**Protein content of human left atrium from mitral valve surgery patients (1 to 251 of 5285)**

Tissue from the left atrium was biopsied during mitral valve replacement surgery and measured by label-free mass spectrometry. Mitral valve disease typically places extra pressure or volume load on the left atrium, so this tissue may be remodeled.

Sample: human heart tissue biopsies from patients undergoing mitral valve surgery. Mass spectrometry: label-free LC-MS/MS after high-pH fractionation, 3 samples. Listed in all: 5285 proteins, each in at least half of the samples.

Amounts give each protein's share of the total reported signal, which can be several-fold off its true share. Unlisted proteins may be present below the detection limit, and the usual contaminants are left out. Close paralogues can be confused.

rank	symbol	accession	abundance (%)
1	MYH6	P13533	7
2	ACTC1	P68032	2.1
3	HBB	P68871	1.6
4	HBA1	P69905	1.6
5	MB	P02144	1.5
6	MYH7	P12883	1.2
7	ATP5F1A	P25705	1.1
8	ATP5F1B	P06576	1.1
9	TF	P02787	1.1
10	FLNA	P21333	1
11	CKM	P06732	0.99
12	MYL4	P12829	0.98
13	GAPDH	P04406	0.94
14	ACO2	Q99798	0.86
15	MYBPC3	Q14896	0.81
16	APOA1	P02647	0.74
17	TPM3	ENSP00000357516	0.72
18	ALDOA	ENSP00000378669	0.71
19	MYL7	Q01449	0.68
20	FABP3	P05413	0.65
21	TPM1	P09493	0.64
22	SERPINA1	P01009	0.64
23	MDH2	P40926	0.63
24	CRYAB	P02511	0.59
25	ATP2A2	P16615	0.58
26	DES	P17661	0.58
27	PKM	P14618	0.56
28	VIM	P08670	0.56
29	SLC25A4	P12235	0.55
30	GOT2	P00505	0.54
31	TTN	Q8WZ42	0.54
32	CKMT2	P17540	0.53
33	PGK1	P00558	0.52
34	MDH1	ENSP00000438144	0.5
35	NNT	Q13423	0.48
36	MYL2	P10916	0.47
37	PGAM2	P15259	0.46
38	AHNAK	Q09666	0.45
39	COL6A3	P12111	0.45
40	LDHB	P07195	0.44
41	TAGLN	Q01995	0.43
42	VCL	P18206	0.42
43	TPI1	P60174	0.39
44	C3	P01024	0.39
45	MYH11	P35749	0.39
46	TNNT2	ENSP00000236918	0.38
47	GOT1	P17174	0.38
48	FBN1	P35555	0.38
49	HSPB1	P04792	0.38
50	UQCRC2	P22695	0.38
51	FLNC	Q14315	0.37
52	MYOM2	P54296	0.37
53	IDH2	P48735	0.34
54	HSPA8	P11142	0.34
55	ANXA6	P08133	0.33
56	LDB3	O75112	0.33
57	TNNI3	P19429	0.33
58	ACADVL	P49748	0.31
59	HADHA	P40939	0.3
60	DLD	P09622	0.29
61	HSPA1A/HSPA1B	P0DMV8	0.28
62	ANXA2	P07355	0.28
63	ATP5PO	P48047	0.27
64	CKB	P12277	0.27
65	OGDH	Q02218	0.27
66	MYOM1	P52179	0.27
67	CYCS	P99999	0.27
68	HSPD1	P10809	0.26
69	TUBB4B	P68371	0.26
70	ATP5PB	P24539	0.26
71	FHL1	Q13642	0.26
72	PYGB	P11216	0.26
73	AK1	ENSP00000362271	0.26
74	UQCRC1	P31930	0.25
75	GSN	P06396	0.25
76	TLN1	Q9Y490	0.25
77	CS	O75390	0.25
78	ACADM	ENSP00000359871	0.25
79	GPI	ENSP00000405573	0.24
80	PLIN4	Q96Q06	0.24
81	TUBA1B	P68363	0.24
82	HADH	Q16836	0.24
83	PRDX1	Q06830	0.24
84	NDUFS1	ENSP00000392709	0.24
85	CSRP3	P50461	0.24
86	HK1	ENSP00000402103	0.23
87	HSP90AA1	P07900	0.23
88	FH	P07954	0.23
89	ENO1	P06733	0.23
90	ETFA	P13804	0.22
91	COX4I1	P13073	0.22
92	LMNA	P02545	0.22
93	ACAT1	P24752	0.22
94	GC	P02774	0.22
95	TUFM	P49411	0.21
96	SDHA	P31040	0.21
97	ALDOC	P09972	0.21
98	COX5A	P20674	0.21
99	IMMT	Q16891	0.21
100	TNNC1	P63316	0.21
101	COL6A1	P12109	0.21
102	HSPA9	P38646	0.21
103	TPM2	P07951	0.2
104	HP	P00738	0.2
105	HSPA5	P11021	0.2
106	ALDH2	P05091	0.2
107	DECR1	Q16698	0.2
108	ACAA2	P42765	0.18
109	A2M	P01023	0.18
110	CNN1	P51911	0.18
111	PRDX6	P30041	0.18
112	PDHA1	ENSP00000369134	0.18
113	PRDX2	P32119	0.18
114	EEF1A2	Q05639	0.18
115	SPTAN1	Q13813	0.18
116	ANXA5	P08758	0.18
117	MSN	P26038	0.18
118	VDAC1	P21796	0.18
119	S100A1	P23297	0.17
120	CASQ2	O14958	0.17
121	HADHB	P55084	0.17
122	PPIA	P62937	0.17
123	ATP5F1C	P36542	0.17
124	HPX	P02790	0.17
125	COX5B	P10606	0.17
126	PDLIM5	Q96HC4	0.16
127	HSPB6	ENSP00000468057	0.16
128	APOA2	P02652	0.16
129	LUM	P51884	0.16
130	PARK7	Q99497	0.16
131	PEBP1	P30086	0.16
132	DMD	P11532	0.16
133	PFKM	P08237	0.16
134	MYL3	P08590	0.15
135	ECH1	Q13011	0.15
136	ENO3	P13929	0.15
137	NEBL	O76041	0.15
138	VCP	P55072	0.14
139	ETFB	P38117	0.14
140	APOA4	P06727	0.14
141	SUCLG2	Q96I99	0.14
142	OXCT1	P55809	0.14
143	ADH1B	P00325	0.14
144	HSPE1	P61604	0.14
145	PDHB	P11177	0.14
146	MYH1	P12882	0.14
147	ACTG1	P63261	0.14
148	AIFM1	O95831	0.13
149	EEF2	P13639	0.13
150	ATP5PD	O75947	0.13
151	COX6C	P09669	0.13
152	CALD1	Q05682	0.13
153	NDUFV1	P49821	0.13
154	FGG	P02679	0.13
155	FGA	ENSP00000306361	0.13
156	SOD1	P00441	0.13
157	SUCLA2	ENSP00000367923	0.13
158	SERPINC1	P01008	0.13
159	DPYSL2	Q16555	0.12
160	YWHAZ	P63104	0.12
161	DLAT	P10515	0.12
162	CFL1	P23528	0.12
163	GATD3	P0DPI2	0.12
164	SLC25A3	Q00325	0.12
165	PRDX5	P30044	0.12
166	HBD	ENSP00000369654	0.12
167	ECHS1	P30084	0.12
168	COL6A2	P12110	0.12
169	LGALS1	P09382	0.12
170	IGLL5	B9A064	0.12
171	SDHB	P21912	0.11
172	YWHAE	P62258	0.11
173	FBLN1	P23142	0.11
174	HSP90AB1	P08238	0.11
175	ACTN4	O43707	0.11
176	LDHA	ENSP00000445175	0.11
177	DLST	P36957	0.11
178	IDH3A	P50213	0.11
179	ETFDH	Q16134	0.11
180	SUCLG1	P53597	0.11
181	H1-2	P16403	0.11
182	CRIP2	P52943	0.11
183	VDAC2	P45880	0.11
184	PDIA3	P30101	0.11
185	CA1	P00915	0.11
186	H4C1	P62805	0.1
187	UGP2	Q16851	0.1
188	AKR1B1	P15121	0.1
189	SRL	Q86TD4	0.1
190	DPYSL3	Q14195	0.1
191	EHD2	Q9NZN4	0.1
192	WDR1	O75083	0.1
193	VCAN	P13611	0.1
194	SPTBN1	Q01082	0.1
195	MAOB	P27338	0.098
196	P4HB	P07237	0.098
197	LRPPRC	P42704	0.098
198	CRYZ	Q08257	0.097
199	FGB	P02675	0.095
200	CAVIN1	Q6NZI2	0.095
201	C4A	P0C0L4	0.095
202	CISD1	Q9NZ45	0.094
203	YWHAG	P61981	0.094
204	ACTN2	P35609	0.094
205	UQCRFS1	P47985	0.093
206	HSP90B1	P14625	0.092
207	PGM1	P36871	0.091
208	DYNC1H1	Q14204	0.091
209	COX6B1	ENSP00000246554	0.09
210	HSPG2	P98160	0.09
211	UQCRB	P14927	0.09
212	ACOT2	P49753	0.09
213	PFN1	P07737	0.088
214	ATP5MG	O75964	0.087
215	PRDX3	P30048	0.087
216	SLC25A11	Q02978	0.087
217	PHB2	Q99623	0.087
218	ANXA1	P04083	0.086
219	CTSD	P07339	0.086
220	ACSL1	P33121	0.084
221	NDUFS3	O75489	0.084
222	CP	P00450	0.084
223	CALM1/CALM3/CALM2	P0DP23	0.082
224	SLC25A12	O75746	0.082
225	CYC1	P08574	0.082
226	OPA1	O60313	0.082
227	ORM1	P02763	0.082
228	PHB1	P35232	0.081
229	DGLUCY	Q7Z3D6	0.081
230	GSTO1	P78417	0.081
231	OBSCN	ENSP00000455507	0.08
232	MYH9	P35579	0.08
233	CYB5R3	ENSP00000354468	0.08
234	CFH	P08603	0.079
235	DBI	P07108	0.079
236	LPP	ENSP00000482472	0.078
237	NIPSNAP2	O75323	0.077
238	EZR	P15311	0.077
239	DSTN	P60981	0.077
240	ATP5PF	P18859	0.076
241	NME2	P22392	0.076
242	GLUD1/GLUD2	P00367	0.076
243	CRYM	Q14894	0.076
244	MAP4	P27816	0.076
245	CHCHD3	Q9NX63	0.075
246	VDAC3	Q9Y277	0.075
247	AK3	Q9UIJ7	0.075
248	CLTC	ENSP00000479606	0.075
249	ATP5IF1	Q9UII2	0.075
250	ALDH4A1	P30038	0.074
251	H2BC18/H2BC15/H2BC4/…	Q5QNW6	0.074

Alpha-myosin heavy chain and the atrial light chains MYL4 and MYL7 are prominent, as expected for atrial myocardium. Haemoglobin, transferrin, alpha-1-antitrypsin and complement C3 point to blood in the sample. Smooth-muscle and connective-tissue proteins such as MYH11, transgelin, collagen VI and fibrillin-1 also rank high, suggesting a sizeable vascular and extracellular-matrix component.